Gallus gallus RNMT – mRNA (guanine-N(7))-methyltransferase [A0A8V0XB54]

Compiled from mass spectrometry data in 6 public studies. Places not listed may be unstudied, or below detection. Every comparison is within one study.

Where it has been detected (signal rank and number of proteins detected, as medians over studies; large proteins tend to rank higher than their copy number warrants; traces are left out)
  chondrogenic micromass culture [rank 870 of 5900 (1 study)]
  bursa of Fabricius (Gallus gallus with Reticuloendotheliosis virus) [rank 1100 of 5600 (1 study)]
  DT40 cells [rank 1100 of 5100 (2 studies, 1000 to 1300)]
  brain [rank 2500 of 6300 (1 study)]
  liver [rank 3100 of 5300 (1 study)]

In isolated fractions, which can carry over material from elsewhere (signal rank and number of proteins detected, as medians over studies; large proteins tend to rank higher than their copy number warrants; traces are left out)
  DT40 cells, chromatin [rank 690 of 4200 (1 study)]